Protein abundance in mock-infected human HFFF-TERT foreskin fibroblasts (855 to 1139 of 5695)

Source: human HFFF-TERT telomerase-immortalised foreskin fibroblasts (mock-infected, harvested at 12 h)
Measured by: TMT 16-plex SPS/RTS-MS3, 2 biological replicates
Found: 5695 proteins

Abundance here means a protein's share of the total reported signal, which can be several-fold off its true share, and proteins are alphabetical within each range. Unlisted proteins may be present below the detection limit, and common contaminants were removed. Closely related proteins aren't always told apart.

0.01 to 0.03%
ABCF1
ACACA
ACBD3
ACOT7
ACOT9
ADD3
ADSL
AIMP2
AIP
AK1
AK2
APEH
APEX1
APPL2
APRT
ARHGAP35
ARHGEF2
ARL2
ARPC5
ASAP1
ASCC3
ATG7
ATP2B1
ATP2B4
ATP5PB
ATP6V1B2
BAG2
BAG3
BANF1
BCCIP
BLVRA
BPNT1
BZW2
CAPZB
CBR3
CCAR1
CCN1
CDC42
CDC5L
CDK1
CDK5RAP3
CIT
CLTB
CNP
COLGALT1
COMMD4
COPE
COX5B
CSTB
CTSA
CUL1
CUL2
CUL4A
DDAH1
DDX18
DDX19B
DDX23
DDX6
DECR1
DIS3
DNAJB1
DNM1L
DRG1
DYNC1I2
EGFR
EHD3
EIF3H
EIF3J
ELAVL1
ENO2
EPS15
EPS15L1
EXOC4
EXOC5
EXOSC10
FADS2
FAM50A
FBL
FDPS
FHIP2A
FKBP3
FKBP7
FLOT1
FLOT2
FMC1
FNDC3A
FRYL
FUBP3
FXR1
FYCO1
GALNT2
GBF1
GET3
GNAS
GOT1
GPX8
GSTM3
HEATR1
HECTD1
HK2
HMGA1
HNRNPAB
HNRNPF
HNRNPH3
HSD17B12
HSDL2
IARS2
IGF2BP1
IST1
KIF4A
KIF5A
KIFBP
KPNA1
KPNA2
KPNA3
LAMC1
LMAN2
LRPAP1
MAP2K2
MAT2A
ME1
METAP1
MIF
MLEC
MMP14
MOV10
MOXD1
MRPL12
MSH2
MTHFD1L
MTREX
MYDGF
MYH11
MYO1E
MYO9B
NAA10
NACA
NANS
NAPA
NAPG
NAT10
NCEH1
NCKAP1
NDUFS1
NFKB1
NMT1
NOP2
NUCB1
NUP153
NUP54
PACSIN2
PALM2AKAP2
PCBP3
PDLIM5
PDS5B
PEBP1
PFAS
PFDN5
PFKM
PFN2
PGM2
PGRMC2
PHLDB1
PITRM1
PLPBP
PMM2
PNN
POLR2B
POTEF
PPIF
PPM1G
PPME1
PPP5C
PRKAR2A
PRPF19
PRPF31
PRPF40A
PRRC1
PSMA2
PSMB5
PSMD14
PSMD6
PSMD7
PSMD8
PTGES3
PTGR1
RAB11B
RAB14
RAB3GAP1
RAB3GAP2
RABGAP1
RAD50
RAP1A
RBM14
RBM25
REXO2
RHEB
RIPK1
RNPEP
RPAP3
RPL10
RPL10L
RPL19
RPL27
RPL27A
RPL29
RPLP1
RPS14
RPS20
RPS26
RRM1
RRP12
S100A13
S100A4
SAFB
SARNP
SCIN
SCRN1
SDF4
SDHB
SEC23IP
SEC24C
SEC63
SERPINE2
SET
SFRP1
SGTA
SH3BP4
SH3GL1
SH3KBP1
SKP1
SMARCA1
SMARCC2
SMU1
SNRPA
SNRPD2
SNRPD3
SNX1
SNX12
SNX9
SQOR
SRSF1
SRSF4
STAM
STAT2
STAU1
STXBP3
SUGT1
SUN2
SYNE1
TARDBP
TBCB
TBL2
TFG
THOC2
THOP1
TIMM44
TMEM43
TMOD3
TNC
TOP2A
TPD52L2
TPM2
TPMT
TRAP1
TRIM25
TXNDC17
UBA3
UBAP2L
UBE2I
UBE2L3
UHRF1
UMPS
UNC45A
UQCRC1
UQCRC2
USP10
UTP14A
VPS26A
VPS4B
WDR36
XPNPEP1
XPOT
YAP1
ZC3H15